**Rattus norvegicus Arylsulfatase B (Arsb) [P50430]**

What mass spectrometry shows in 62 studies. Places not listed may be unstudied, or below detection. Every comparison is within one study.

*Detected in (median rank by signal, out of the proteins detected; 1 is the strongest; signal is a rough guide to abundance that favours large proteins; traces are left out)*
  R28 cells — #450 of 4200 (1 study)
  atrial cardiomyocytes — #630 of 4400 (1 study)
  Sertoli cells — #720 of 4400 (1 study)
  submandibular gland — #930 of 4700 (1 study)
  bone marrow mesenchymal stromal cells — #1200 of 7300 (1 study)
  cerebrospinal fluid — #320 of 480 (1 study)
  INS-1 cells — #1100 of 5000 (1 study)
  INS-1E cells — #1200 of 6300 (2 studies, 1100 to 1300)
  urine — #660 of 1900 (1 study)
  kidney tubules — #1200 of 5900 (1 study)
  INS-1 832/13 cells — #900 of 3200 (1 study)
  kidney — #1100 of 4000 (6 studies, 700 to 1400)
  PC12 cells — #1100 of 3900 (1 study)
  spinal cord — #1500 of 5500 (4 studies, 1400 to 2400)
  lateral septum — #1400 of 3800 (1 study)
  oligodendrocyte precursor cells — #1400 of 3400 (1 study)
  RCS cells — #1400 of 3400 (1 study)
  glomerulus — #1900 of 6200 (1 study)
  liver — #1500 of 3400 (9 studies, middle half 1300 to 1900)
  spleen — #1300 of 2600 (1 study)
  hippocampus — #1900 of 4600 (8 studies, middle half 1600 to 2400)
  brain — #1600 of 3000 (6 studies, 1000 to 2100)
  medial amygdala — #1900 of 4500 (1 study)
  cultured neuronal cells — #2300 of 6300 (1 study)
  cardiomyocytes — #1900 of 4000 (3 studies, 970 to 2500)
  trigeminal ganglion — #2200 of 4800 (1 study)
  testis — #1700 of 2800 (1 study)
  neurointermediate lobe of pituitary — #2800 of 7400 (2 studies, 2300 to 3400)
  neocortex — #1900 of 3300 (1 study)
  cardiomyocyte-neuron co-culture — #1700 of 2500 (1 study)
  spermatocytes — #2300 of 4300 (1 study)
  frontal cortex — #2600 of 5800 (2 studies, 1800 to 3500)
  medial prefrontal cortex — #2500 of 4500 (1 study)
  heart — #3000 of 6400 (3 studies, 2600 to 4300)
  spermatids — #2500 of 4200 (1 study)
  cortical neurons — #2700 of 4700 (1 study)
  lung — #2900 of 5100 (3 studies, 1800 to 3200)
  right ventricle — #3200 of 5300 (1 study)
  right atrium — #3300 of 5700 (1 study)
  left atrium — #3300 of 5600 (1 study)
  left ventricle — #3400 of 5400 (1 study)

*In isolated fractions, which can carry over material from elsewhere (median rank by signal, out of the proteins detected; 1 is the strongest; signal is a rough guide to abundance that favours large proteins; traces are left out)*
  INS-1E cells, membranes — #760 of 9300 (1 study)
  INS-1E cells, nucleus — #2700 of 9300 (1 study)

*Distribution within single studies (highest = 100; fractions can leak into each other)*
  kidney 100, brain 64, liver 49, spleen 37, down to heart 12
  kidney 100, lung 29, testis 17, skeletal muscle 13
  fractions of INS-1E cells: membranes 100, whole 76, nucleus 23, cytoplasm 8

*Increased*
  angiotumoroids of primary rat breast tumor cells co-cultured with adipose-derived microvascular fragments in low-attachment culture vs spheroids of rat adipose-derived microvascular fragments grown in low-attachment culture | angiotumoroid (tumor cells plus microvascular fragments) vs microvascular fragment spheroid | 1.9× (n=4)
  right brain hemisphere of postnatal day 7 Wistar rat pups | hypoxia-ischemia with placebo vs sham surgery | 1.6× (n=12)
  right cerebral cortex of adult rats | MCAO with 7 days reperfusion vs sham | 1.7× (n=4)
  membrane-enriched fraction of rat L6 myoblast cell line differentiated into myotubes | 3 days of differentiation vs undifferentiated myoblasts | 1.5× (n=3)
  membrane-enriched fraction of rat L6 myoblast cell line differentiated into myotubes | 7-day myotubes vs undifferentiated myoblasts | 1.4× (n=3)
  primary cells from DMBA-induced mammary tumours of female Wistar rats, expanded in culture | 3D spheroid culture vs 2D monolayer culture | 1.8× (n=5)

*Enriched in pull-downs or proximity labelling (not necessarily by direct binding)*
  streptavidin pull-downs of pacSph-labelled sphingolipid-protein complexes from Sgpl1-knockout rat Ins1E cells | UV crosslinking vs no UV, after pacSph labelling | 11× (n=4, technical repeats)

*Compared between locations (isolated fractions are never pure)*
  Rattus norvegicus INS-1E cells | cytoplasm vs total lysate | 12× lower (n=3)
  Rattus norvegicus INS-1E cells | nucleus vs total lysate | 3.3× lower (n=3)
  Rattus norvegicus | kidney vs lung | 5.4× higher (n=8, technical repeats)
  Rattus norvegicus | kidney vs liver | quantified only in kidney (n=3)
  Rattus norvegicus | tubules vs glomeruli, after ex vivo perifusion | 2.7× higher (n=3)
  Rattus norvegicus | lung vs kidney | 3.5× lower (n=4)
  Rattus norvegicus | leg muscle vs kidney | 7.3× lower (n=4)
  Rattus norvegicus | testis vs kidney | 5.6× lower (n=4)